zntB Zinc transport protein ZntB, Escherichia coli

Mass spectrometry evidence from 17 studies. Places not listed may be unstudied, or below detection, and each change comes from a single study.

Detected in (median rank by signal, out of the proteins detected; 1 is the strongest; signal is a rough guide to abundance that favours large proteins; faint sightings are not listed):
* cultured cells | rank 1600 of 2500 (10 studies, middle half 1300 to 1600)
* biofilm | rank 1600 of 2500 (1 study)
* cultured cells (Escherichia coli with Escherichia phage hildybeyeler) | rank 1600 of 2400 (1 study)
* cultured cells (Escherichia coli with Escherichia virus T7) | rank 1800 of 2700 (1 study)

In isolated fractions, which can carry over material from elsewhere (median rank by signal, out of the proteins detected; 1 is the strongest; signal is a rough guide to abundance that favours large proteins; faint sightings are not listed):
* cultured cells, membrane vesicles, gradient fraction 4 | rank 460 of 2000 (1 study)
* cultured cells, membrane vesicles, gradient fraction 3 | rank 430 of 1600 (1 study)
* cultured cells, membrane vesicles, gradient fraction 5 | rank 510 of 2000 (1 study)

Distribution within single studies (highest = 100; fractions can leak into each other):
* fractions of cultured cells: membrane vesicles, gradient fraction 4 100, membrane vesicles, gradient fraction 3 88, membrane vesicles, gradient fraction 5 81, membrane vesicles, gradient fraction 6 63, down to membrane vesicles 30

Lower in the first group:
* uropathogenic Escherichia coli CFT073 cells grown in MOPS glucose minimal medium; aerobic vs anaerobic growth, wild type: 1.6× (n=3)
* soluble fraction of E. coli delta metC cells grown in minimal medium to stationary phase; Resc4 expression vs natural metC expression: 2.1× (n=3)

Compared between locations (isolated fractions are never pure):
* Escherichia coli K-12 MG1655 cells grown in LB to early stationary phase; Tris/Triton X-100-soluble fraction vs Tris-soluble fraction: quantified only in Triton-soluble (n=3)